Title: PCCA – Propionyl-CoA carboxylase alpha chain, mitochondrial in Felis catus

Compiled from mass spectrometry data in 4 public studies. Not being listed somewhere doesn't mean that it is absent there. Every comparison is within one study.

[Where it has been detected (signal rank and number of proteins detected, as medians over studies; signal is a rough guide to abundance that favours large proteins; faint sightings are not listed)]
- renal cortex  #45 of 2600 (1 study)
- renal medulla  #76 of 2400 (1 study)
- heart  #210 of 530 (1 study)
- oocytes  #830 of 3200 (1 study)
- brain  #740 of 1300 (1 study)